# sucD Succinate--CoA ligase, Mycolicibacterium smegmatis [A0R3M3]

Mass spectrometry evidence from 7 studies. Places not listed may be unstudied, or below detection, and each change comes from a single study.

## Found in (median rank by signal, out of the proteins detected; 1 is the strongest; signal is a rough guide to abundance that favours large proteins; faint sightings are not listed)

  cultured cells  #69 of 3200 (6 studies, 21 to 190)

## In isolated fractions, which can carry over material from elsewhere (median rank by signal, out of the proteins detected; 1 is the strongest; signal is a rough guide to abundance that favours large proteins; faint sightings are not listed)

  cultured cells, soluble fraction  #33 of 1600 (1 study)
  cultured cells, ribosomes  #700 of 3100 (1 study)